**Oscp1 (Protein OSCP1), Rattus norvegicus [Q4QQS3]**

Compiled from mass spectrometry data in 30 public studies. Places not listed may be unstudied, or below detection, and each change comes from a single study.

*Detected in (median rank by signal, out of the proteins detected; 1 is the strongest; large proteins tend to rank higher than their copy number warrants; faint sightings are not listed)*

skeletal muscle [#150 of 3400 (1 study)]
testis [#370 of 3000 (4 studies, 89 to 890)]
spermatids [#500 of 4200 (1 study)]
lung [#590 of 5100 (3 studies, 140 to 6200)]
spermatocytes [#600 of 4300 (1 study)]
ependymal cells [#310 of 1100 (1 study)]
cerebellum molecular layer [#720 of 5100 (1 study)]
kidney [#620 of 2900 (5 studies, 160 to 3000)]
cerebellar white matter [#890 of 4900 (1 study)]
spleen [#900 of 2600 (1 study)]
neurointermediate lobe of pituitary [#1700 of 7400 (2 studies, 1600 to 1700)]
spinal cord [#1800 of 6200 (3 studies, 1300 to 2000)]
Sertoli cells [#1500 of 4400 (1 study)]
medial prefrontal cortex [#1800 of 4500 (1 study)]
nucleus accumbens [#2200 of 5900 (2 studies, 2000 to 2500)]
frontal cortex [#2200 of 5800 (2 studies, 620 to 3800)]
heart left ventricle [#1700 of 3300 (1 study)]
lateral septum [#1900 of 3800 (1 study)]
medial amygdala [#2100 of 4500 (1 study)]
hippocampus [#2500 of 5600 (5 studies, 540 to 3200)]
brain [#1900 of 3100 (6 studies, 720 to 2600)]
INS-1E cells [#4500 of 10000 (1 study)]
trigeminal ganglion [#3300 of 4800 (1 study)]
cultured neuronal cells [#3800 of 6300 (1 study)]

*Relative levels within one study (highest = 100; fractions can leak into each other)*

liver 100, testis 19, kidney 16, lung 13, down to spleen 6
kidney 100, testis 94, lung 42
liver 100, kidney 55, testis 49, brain 34
fractions of INS-1E cells: cytoplasm 100, whole 38, nucleus 7, membranes 2

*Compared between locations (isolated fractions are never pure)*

brain vs liver [Rattus norvegicus]: 2.8× lower (n=3)
cytoplasm vs total lysate [Rattus norvegicus INS-1E cells]: 2× higher (n=3)
membrane fraction vs total lysate [Rattus norvegicus INS-1E cells]: 19× lower (n=3)
nucleus vs total lysate [Rattus norvegicus INS-1E cells]: 5.7× lower (n=3)
kidney vs liver [Rattus norvegicus]: 1.7× lower (n=3)
liver vs brain [Rattus norvegicus]: 12× higher (n=8, technical repeats)
testis vs liver, both fresh frozen [Rattus norvegicus]: 2.2× lower (n=4)